# Gallus gallus HSP90B1 (Endoplasmin) [P08110]

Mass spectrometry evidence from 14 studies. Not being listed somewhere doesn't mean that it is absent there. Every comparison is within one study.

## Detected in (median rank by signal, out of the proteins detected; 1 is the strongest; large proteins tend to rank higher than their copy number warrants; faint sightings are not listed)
DT40 cells	#32 of 5100 (2 studies, 21 to 44)
embryonic fibroblasts	#22 of 2300 (1 study)
DF-1 cells (Gallus gallus with Infectious bursal disease virus)	#37 of 2900 (1 study)
DF-1 cells	#38 of 2800 (1 study)
skeletal muscle	#34 of 1000 (1 study)
liver	#62 of 3300 (2 studies, 32 to 93)
chondrogenic micromass culture	#87 of 5900 (1 study)
bursa of Fabricius (Gallus gallus with Reticuloendotheliosis virus)	#85 of 5600 (1 study)
brain	#120 of 6300 (1 study)
midbrain	#200 of 5800 (1 study)
upper beak epithelium	#290 of 1500 (1 study)
breast muscle	#200 of 400 (1 study)
egg tooth	#520 of 1400 (1 study)

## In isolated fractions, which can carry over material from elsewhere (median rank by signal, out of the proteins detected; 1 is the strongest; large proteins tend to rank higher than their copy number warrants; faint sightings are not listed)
pectoralis major muscle, sarcoplasmic reticulum	#46 of 1700 (1 study)
DT40 cells, chromatin	#120 of 4200 (1 study)

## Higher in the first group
day 15 vs day 1 of chondrogenic culture — chondrogenic micromass cultures from chicken embryonic limb bud chondroprogenitor cells — 2.1× (n=3)
day 6 vs day 1 of chondrogenic culture — chondrogenic micromass cultures from chicken embryonic limb bud chondroprogenitor cells — 1.8× (n=3)

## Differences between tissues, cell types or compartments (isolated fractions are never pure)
migrasomes (collagen) vs cell body — Gallus gallus embryo cells — 3.2× higher (n=3)
migrasomes (trypsin) vs cell body — Gallus gallus embryo cells — 3.4× higher (n=2)